Homo sapiens RPL31, Large ribosomal subunit protein eL31 [P62899] (entries 1 to 296 of 1185)

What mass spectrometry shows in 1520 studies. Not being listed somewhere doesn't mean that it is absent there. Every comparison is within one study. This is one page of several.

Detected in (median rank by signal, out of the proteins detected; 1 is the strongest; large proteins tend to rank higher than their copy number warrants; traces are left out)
- BLM cells — no. 26 of 7700 (1 study)
- SK-MEL-147 cells — no. 28 of 8000 (1 study)
- Flp-In 293 cells — no. 50 of 7700 (1 study)
- A375R cells — no. 45 of 5600 (1 study)
- QBI-293 cells — no. 56 of 7000 (1 study)
- HEK293 Flp-In cells — no. 72 of 8400 (1 study)
- MDA-MB-415 cells — no. 50 of 4000 (1 study)
- SK-MEL-2 cells — no. 73 of 6600 (1 study)
- CD8+ CAR-T cells — no. 72 of 6400 (1 study)
- HEK293A cells — no. 61 of 4400 (1 study)
- OMM2.5 cells — no. 58 of 3400 (1 study)
- iPSC-derived midbrain progenitor cells — no. 82 of 6700 (1 study)
- iPSC-derived endothelial cells — no. 87 of 6700 (1 study)
- 143B cells — no. 72 of 4500 (1 study)
- HMy2.C1R cells — no. 100 of 7700 (1 study)
- colon cancer cells — no. 91 of 6100 (1 study)
- TIG-3 cells — no. 99 of 6700 (1 study)
- HMC3 cells — no. 110 of 8100 (2 studies, 98 to 120)
- lymphoma cell lines — no. 120 of 9100 (1 study)
- mobilized peripheral blood CD34+ cells — no. 120 of 8300 (1 study)
- HCC1937 cells — no. 84 of 4100 (1 study)
- trophectoderm-like cells — no. 130 of 8600 (1 study)
- leukemic stem/progenitor cells — no. 130 of 7800 (1 study)
- limbal epithelial stem cells — no. 93 of 4100 (1 study)
- VL-17A cells — no. 120 of 6100 (1 study)
- hematopoietic stem cells — no. 89 of 3500 (1 study)
- SEM cells — no. 140 of 8100 (1 study)
- telencephalic organoids — no. 120 of 5900 (1 study)
- LN-18 cells — no. 76 of 2300 (1 study)
- MEG-01 cells — no. 140 of 7300 (2 studies, 130 to 150)
- MV4-11 cells — no. 130 of 6300 (6 studies, 120 to 450)
- cholangiocytes — no. 140 of 7500 (1 study)
- adipose-derived stem cells — no. 92 of 3100 (1 study)
- rectal cancer — no. 100 of 4000 (1 study)
- HT-29 cells — no. 140 of 7100 (6 studies, 73 to 1000)
- imBMEP-A cells — no. 100 of 3500 (1 study)
- pluripotent stem cells — no. 130 of 5600 (1 study)
- patient-derived tumoroids — no. 140 of 6600 (1 study)
- DU145 cells — no. 140 of 6200 (2 studies, 89 to 180)
- melanoma tumor — no. 95 of 2700 (1 study)
- neural progenitor cells — no. 150 of 6500 (4 studies, 56 to 530)
- double-positive cells — no. 140 of 5800 (1 study)
- iPSC-derived cardiomyocyte differentiation culture — no. 120 of 4400 (1 study)
- NCI-H2030 cells — no. 140 of 5600 (2 studies, 100 to 180)
- colorectal adenoma — no. 140 of 5200 (2 studies, 89 to 190)
- PSN1 cells — no. 190 of 8900 (1 study)
- NCI-H23 cells — no. 150 of 5400 (2 studies, 140 to 150)
- HEL cells — no. 150 of 5500 (1 study)
- A431 cells — no. 160 of 6200 (4 studies, 34 to 470)
- OVCAR-3 cells — no. 180 of 7300 (3 studies, 140 to 540)
- aortic smooth muscle cells — no. 150 of 5300 (1 study)
- neurons — no. 160 of 5800 (1 study)
- HMEC-1 cells — no. 120 of 3300 (1 study)
- exocrine pancreas — no. 160 of 5800 (2 studies, 96 to 220)
- MNT-1 cells — no. 160 of 5800 (2 studies, 100 to 220)
- CD4+ CAR-T cells — no. 150 of 5100 (1 study)
- H1299 cells — no. 180 of 7300 (3 studies, 170 to 220)
- brain endothelial cells — no. 200 of 8500 (1 study)
- H460 cells — no. 150 of 4800 (2 studies, 64 to 240)
- endothelial colony forming cells — no. 200 of 8300 (1 study)
- microglia — no. 190 of 7200 (1 study)
- RCC4 cells — no. 180 of 6300 (1 study)
- HT-1080 cells — no. 160 of 5000 (5 studies, 100 to 270)
- kidney endothelial cells — no. 210 of 8500 (1 study)
- HFF-1 cells — no. 150 of 4700 (4 studies, 130 to 450)
- T24 cells — no. 150 of 4400 (4 studies, 45 to 780)
- LPS141 cells — no. 190 of 6600 (1 study)
- SK-BR-3 cells — no. 170 of 5600 (3 studies, 120 to 1700)
- intermediate monocytes — no. 150 of 4100 (1 study)
- MD55A3 cells — no. 200 of 7700 (1 study)
- Huh7 xenograft tumor (Homo sapiens with Mus musculus) — no. 150 of 4400 (1 study)
- HFF-1 cells (Homo sapiens with Monkeypox virus) — no. 130 of 3000 (1 study)
- neural stem cells — no. 210 of 8400 (2 studies, 49 to 380)
- anterior lens capsule — no. 170 of 5500 (1 study)
- prostate cancer cells — no. 160 of 4500 (4 studies, 110 to 500)
- pancreas — no. 140 of 3600 (6 studies, 45 to 260)
- MUTZ-3 cells — no. 160 of 4200 (1 study)
- HD-MB03 cells — no. 160 of 4300 (2 studies, 140 to 170)
- A2780 cells — no. 190 of 6100 (4 studies, 110 to 1000)
- lung endothelial cells — no. 220 of 8500 (1 study)
- glioma stem cells — no. 200 of 7000 (3 studies, 200 to 1500)
- bone marrow mesenchymal progenitor cells — no. 140 of 3500 (1 study)
- differentiated neural progenitor cells — no. 190 of 5900 (1 study)
- CuFi-5 cells — no. 150 of 3700 (1 study)
- blood outgrowth endothelial cells — no. 230 of 8300 (1 study)
- hTERT RPE-1 cells — no. 220 of 7100 (3 studies, 200 to 1400)
- K562 cells — no. 200 of 6000 (20 studies, middle half 100 to 510)
- AC16 cells — no. 210 of 6500 (2 studies, 200 to 210)
- iPSC-derived dopaminergic neurons — no. 240 of 8800 (1 study)
- C3A cells — no. 150 of 3400 (1 study)
- prostate cancer organoids — no. 220 of 7100 (1 study)
- EGI-1 cells — no. 200 of 5800 (1 study)
- NCI-H292 cells — no. 200 of 6000 (1 study)
- Huh-7 Lunet cells — no. 140 of 2700 (1 study)
- OCI-AML3 cells — no. 170 of 4300 (3 studies, 130 to 500)
- MCF10A cells — no. 160 of 3400 (11 studies, middle half 150 to 270)
- liver endothelial cells — no. 250 of 8400 (1 study)
- induced hepatocytes — no. 200 of 5900 (1 study)
- HUVEC — no. 210 of 6300 (6 studies, 79 to 480)
- MFM223 and MDA-MB-231 cells — no. 220 of 6900 (1 study)
- Purkinje cells — no. 160 of 3400 (1 study)
- SW1463 cells — no. 250 of 8600 (1 study)
- HAP1 cells — no. 230 of 7000 (12 studies, middle half 110 to 990)
- Panc 10.05 cells — no. 200 of 5500 (1 study)
- ChiPS4 cells — no. 170 of 3900 (1 study)
- B-ALL cells — no. 120 of 1800 (1 study)
- AGS cells — no. 200 of 5300 (3 studies, 180 to 250)
- cardiac microtissue — no. 160 of 3300 (1 study)
- testicular peritubular cells — no. 140 of 2600 (2 studies, 92 to 200)
- Merkel cell carcinoma xenograft tumor (Homo sapiens with Mus musculus) — no. 300 of 11000 (1 study)
- H292 cells — no. 120 of 1700 (1 study)
- H441 cells — no. 250 of 7600 (3 studies, 210 to 350)
- HEK293 cells — no. 210 of 5500 (52 studies, middle half 130 to 350)
- induced pluripotent stem cells — no. 240 of 7000 (20 studies, middle half 91 to 440)
- SCC-25 cells — no. 170 of 3300 (1 study)
- RPE1 cells — no. 160 of 3000 (5 studies, 98 to 540)
- embryo — no. 100 of 1200 (1 study)
- maternal-fetal contact region — no. 100 of 1200 (1 study)
- aortic endothelial cells — no. 230 of 6100 (2 studies, 200 to 260)
- VCaP cells — no. 230 of 6300 (2 studies, 220 to 240)
- brain organoids (Homo sapiens with Oropouche virus) — no. 210 of 5200 (1 study)
- cardiac endothelial cells — no. 270 of 8400 (1 study)
- induced neurons — no. 230 of 5900 (5 studies, 200 to 1100)
- SK-HEP-1 cells — no. 180 of 3600 (1 study)
- Ramos cells — no. 200 of 4500 (5 studies, 110 to 560)
- melanoma — no. 260 of 7300 (3 studies, 93 to 900)
- lung microvascular endothelial cells — no. 200 of 4600 (1 study)
- skin dermal-epidermal junction — no. 92 of 920 (1 study)
- stratum corneum — no. 180 of 3500 (1 study)
- T cells — no. 190 of 3700 (7 studies, 75 to 800)
- neuroepithelial stem cells — no. 180 of 3200 (1 study)
- DAOY cells — no. 240 of 5900 (2 studies, 190 to 280)
- RD cells — no. 270 of 7700 (2 studies, 99 to 450)
- OPM-2 cells — no. 280 of 8100 (1 study)
- LNCaP AI cells — no. 260 of 6700 (1 study)
- nasal epithelium ALI culture (Homo sapiens with Severe acute respiratory syndrome coronavirus 2) — no. 200 of 4300 (1 study)
- Huh7 cells — no. 250 of 6500 (14 studies, middle half 190 to 540)
- embryonic stem cells — no. 260 of 7100 (6 studies, 140 to 1500)
- Panc-1 cells — no. 240 of 5600 (8 studies, middle half 150 to 300)
- ES-2 cells — no. 220 of 4800 (1 study)
- iPSC-derived astrocytes — no. 260 of 6800 (4 studies, 210 to 320)
- SK-N-BE(2) cells — no. 260 of 6600 (2 studies, 120 to 400)
- AMO-1 cells — no. 200 of 3900 (2 studies, 100 to 310)
- epidermis of skin equivalent — no. 200 of 3700 (1 study)
- Jurkat cells — no. 250 of 5600 (19 studies, middle half 160 to 500)
- NCI-H1975 cells — no. 240 of 5500 (2 studies, 44 to 440)
- bone marrow — no. 200 of 3800 (2 studies, 150 to 260)
- lung airway cells — no. 130 of 1500 (1 study)
- articular chondrocytes — no. 210 of 4000 (2 studies, 180 to 240)
- NCI-H660 cells — no. 330 of 9500 (1 study)
- HSC-6 cells — no. 190 of 3200 (1 study)
- NIH:OVCAR-3 cells — no. 240 of 4900 (1 study)
- SNU-387 cells — no. 270 of 6300 (2 studies, 140 to 400)
- H1944 cells — no. 180 of 2700 (1 study)
- umbilical vein endothelial cells — no. 220 of 4100 (6 studies, 27 to 520)
- LP-1 cells — no. 310 of 8100 (1 study)
- SQ20B cells — no. 190 of 3200 (1 study)
- SK-N-BE(2)-C cells — no. 240 of 4700 (1 study)
- SKOV3-IP1 cells — no. 280 of 6300 (1 study)
- A375 cells — no. 270 of 5600 (16 studies, middle half 120 to 460)
- SNU-423 cells — no. 290 of 6600 (1 study)
- skin organoid epidermis — no. 300 of 7100 (1 study)
- duodenum — no. 130 of 1300 (2 studies, 95 to 160)
- nasal epithelium ALI culture — no. 240 of 4300 (1 study)
- H9 embryonic stem cells — no. 240 of 4600 (1 study)
- exocrine pancreas parenchyma — no. 180 of 2500 (1 study)
- KCNR cells — no. 340 of 8700 (1 study)
- liver metastasis — no. 310 of 7000 (1 study)
- lung alveoli — no. 150 of 1700 (1 study)
- mature scar — no. 140 of 1400 (1 study)
- gastric cancer cell lines — no. 320 of 7500 (1 study)
- SCC61 cells — no. 210 of 3300 (1 study)
- astrocytes — no. 240 of 4000 (3 studies, 160 to 370)
- IGROV1 cells — no. 270 of 5200 (1 study)
- JSQ-3 cells — no. 210 of 3300 (1 study)
- blastocyst — no. 280 of 5800 (1 study)
- A549-ACE2 cells (Homo sapiens with Severe acute respiratory syndrome-related coronavirus) — no. 280 of 5700 (1 study)
- SD-1 cells — no. 290 of 5700 (1 study)
- oral squamous cell carcinoma — no. 260 of 4600 (1 study)
- spleen — no. 220 of 3200 (1 study)
- PEO1 cells — no. 310 of 6300 (1 study)
- colon goblet cells — no. 320 of 6800 (1 study)
- T-REx-293 cells — no. 330 of 7100 (2 studies, 250 to 400)
- lung adenocarcinoma cells — no. 290 of 5600 (3 studies, 61 to 1900)
- iPSC-derived astrocytes (Homo sapiens with JC polyomavirus) — no. 340 of 7600 (1 study)
- stem cell-derived islets — no. 270 of 4700 (1 study)
- MM.1S cells — no. 300 of 5600 (8 studies, middle half 180 to 440)
- brain microvascular endothelial cells — no. 280 of 4900 (5 studies, 250 to 490)
- iPSC-derived neurons — no. 330 of 6800 (6 studies, 24 to 800)
- endometrial organoids — no. 130 of 1100 (1 study)
- H1792 cells — no. 220 of 2900 (1 study)
- OCI-AML2 cells — no. 290 of 5200 (2 studies, 140 to 440)
- skin tumor — no. 240 of 3500 (2 studies, 130 to 350)
- intrahepatic cholangiocarcinoma cell lines — no. 210 of 2700 (1 study)
- thyroid gland — no. 260 of 4000 (3 studies, 110 to 1300)
- OV81.2 cells — no. 350 of 7200 (1 study)
- PNT1A cells — no. 300 of 5300 (1 study)
- KGN cells — no. 270 of 4100 (3 studies, 240 to 550)
- SK-MEL-28 cells — no. 350 of 7000 (2 studies, 220 to 470)
- cardiac fibroblasts — no. 260 of 3900 (1 study)
- ovarian tumor — no. 360 of 7300 (3 studies, 280 to 590)
- A549-ACE2 cells (Homo sapiens with Severe acute respiratory syndrome coronavirus 2) — no. 320 of 5700 (3 studies, 270 to 1500)
- Huh7 cells (Homo sapiens with Zika virus) — no. 180 of 1800 (1 study)
- patient-derived glioblastoma cells — no. 270 of 4100 (1 study)
- astrocytes (Homo sapiens with Human immunodeficiency virus 1 with Severe acute respiratory syndrome coronavirus 2) — no. 320 of 5600 (1 study)
- urothelial cells — no. 370 of 7500 (1 study)
- esophageal epithelium — no. 210 of 2500 (1 study)
- HepG2 cells — no. 320 of 5700 (22 studies, middle half 140 to 510)
- pheochromocytoma cells — no. 260 of 3600 (1 study)
- iPSC-derived cardiac cells — no. 360 of 6800 (1 study)
- urothelial cells (Homo sapiens with BK polyomavirus) — no. 380 of 7500 (1 study)
- alveolar type 2 epithelial cells — no. 220 of 2600 (1 study)
- 22Rv1 cells — no. 310 of 5100 (9 studies, middle half 210 to 710)
- bronchial epithelial cells — no. 270 of 3700 (3 studies, 69 to 570)
- dermal lymphatic endothelial cells — no. 300 of 4600 (1 study)
- K029A cells — no. 360 of 6600 (1 study)
- HFFF2 cells (Homo sapiens with Human betaherpesvirus 5) — no. 360 of 6800 (1 study)
- dermal fibroblasts — no. 320 of 5300 (10 studies, middle half 250 to 460)
- NB1 cells — no. 400 of 8300 (2 studies, 120 to 690)
- mesenchymal stem cells — no. 310 of 4800 (4 studies, 84 to 800)
- brainstem organoids — no. 240 of 3000 (1 study)
- SiHa cells (Homo sapiens with Human papillomavirus type 16) — no. 280 of 3900 (1 study)
- MIA PaCa-2 cells — no. 320 of 5100 (13 studies, middle half 190 to 620)
- U-87 MG cells — no. 320 of 5200 (4 studies, 63 to 650)
- RKO cells — no. 320 of 5200 (9 studies, middle half 290 to 430)
- bone marrow mesenchymal stem cells — no. 280 of 4000 (3 studies, 79 to 3200)
- HCT-15 cells — no. 340 of 5900 (2 studies, 130 to 560)
- A549-ACE2 cells — no. 340 of 5700 (3 studies, 300 to 1500)
- BJ-5ta cells — no. 360 of 6400 (1 study)
- IMR-32 cells — no. 260 of 3200 (1 study)
- intestinal organoid monolayers (Homo sapiens with microbial community) — no. 360 of 6300 (1 study)
- LS180 cells — no. 480 of 11000 (1 study)
- fibroblasts (Homo sapiens with human cytomegalovirus) — no. 370 of 6600 (1 study)
- LS1034 cells — no. 410 of 7900 (1 study)
- hCMEC/D3 cells — no. 340 of 5500 (2 studies, 200 to 480)
- honeycomb cyst airway — no. 270 of 3500 (1 study)
- breast cell lines — no. 220 of 2300 (1 study)
- cultured cancer cells — no. 420 of 8300 (1 study)
- renal proximal tubular epithelial cells (Homo sapiens with BK polyomavirus) — no. 400 of 7500 (1 study)
- U-937 cells — no. 320 of 4900 (7 studies, 220 to 1200)
- SH-SY5Y cells — no. 390 of 7100 (15 studies, middle half 170 to 500)
- Hep3B2.1-7 cells — no. 380 of 6600 (1 study)
- LNCaP cells — no. 330 of 5000 (8 studies, middle half 240 to 650)
- tumor pericytes — no. 350 of 5600 (1 study)
- IMR-90 cells — no. 400 of 7500 (1 study)
- MAST109 cells — no. 440 of 8700 (1 study)
- renal proximal tubular epithelial cells — no. 410 of 7500 (1 study)
- medulloblastoma tumor — no. 430 of 8300 (1 study)
- KYSE-270 cells — no. 430 of 8300 (1 study)
- MelJuSo cells — no. 330 of 5000 (2 studies, 190 to 480)
- iPSC-derived podocytes — no. 280 of 3400 (1 study)
- OMM2.3 cells — no. 280 of 3300 (1 study)
- Calu-3 cells (Homo sapiens with Severe acute respiratory syndrome coronavirus 2) — no. 420 of 7400 (4 studies, 74 to 1100)
- OVSAHO cells — no. 340 of 5000 (1 study)
- A431/CCKBR cells — no. 290 of 3500 (1 study)
- Burkitt lymphoma tumor — no. 340 of 4900 (1 study)
- JeKo-1 cells — no. 360 of 5500 (1 study)
- THP-1 macrophages — no. 310 of 4000 (10 studies, middle half 240 to 580)
- LUHMES cells — no. 340 of 4700 (2 studies, 95 to 580)
- SK-N-SH cells (Homo sapiens with Japanese encephalitis virus) — no. 280 of 3200 (1 study)
- pancreatic neuroendocrine neoplasm — no. 410 of 7000 (1 study)
- astrocytes (Homo sapiens with Severe acute respiratory syndrome coronavirus 2) — no. 370 of 5600 (1 study)
- PC-3 cells — no. 390 of 6400 (9 studies, middle half 250 to 790)
- MRC-5 cells — no. 290 of 3500 (3 studies, 260 to 610)
- H1688 cells — no. 230 of 2200 (1 study)
- NT2 cells — no. 390 of 6100 (2 studies, 100 to 670)
- CD4+ T cells — no. 360 of 5200 (4 studies, 190 to 510)
- olfactory mucosa — no. 290 of 3300 (1 study)
- SET-2 cells — no. 380 of 5900 (1 study)
- LGG275 astrocytoma cells — no. 360 of 5300 (1 study)
- HEK293T cells — no. 360 of 5100 (46 studies, middle half 190 to 570)
- OECM-1 cells — no. 410 of 6700 (1 study)
- HCT116 cells — no. 360 of 5100 (34 studies, middle half 240 to 670)
- HPNE cells — no. 350 of 4900 (1 study)
- SK-N-BE(2) cells (Homo sapiens with Human alphaherpesvirus 3) — no. 380 of 5600 (1 study)
- SCaBER cells — no. 370 of 5400 (1 study)
- 1BR3-hTERT cells — no. 440 of 7400 (1 study)
- A-498 cells — no. 370 of 5300 (2 studies, 290 to 460)
- liver sinusoidal endothelial cells — no. 420 of 6800 (1 study)
- cytotrophoblast progenitor cells — no. 280 of 2900 (1 study)
- MM6 cells — no. 390 of 5900 (1 study)
- HaCaT cells — no. 290 of 3200 (8 studies, middle half 220 to 430)
- NT2-D1 cells — no. 360 of 4800 (1 study)
- OE19 cells — no. 290 of 3200 (1 study)
- olfactory neuroepithelial cells — no. 280 of 2900 (1 study)
- NCI-H1650 cells — no. 300 of 3300 (1 study)
- colon — no. 270 of 2700 (9 studies, middle half 130 to 320)
- CD34+ hematopoietic stem/progenitor cells — no. 440 of 7000 (1 study)
- differentiated neurons — no. 300 of 3200 (1 study)
- SK-OV-3 cells — no. 330 of 3900 (5 studies, 200 to 990)
- A549 cells (Homo sapiens with Influenza A virus) — no. 440 of 7100 (4 studies, 160 to 690)
- HEL92.1.7 cells — no. 400 of 5800 (1 study)
- OV231 cells — no. 440 of 7200 (1 study)
- T47D cells — no. 340 of 4300 (8 studies, middle half 110 to 830)
- bone marrow reticulocytes — no. 220 of 1700 (1 study)
- UMRC-2 cells — no. 260 of 2400 (1 study)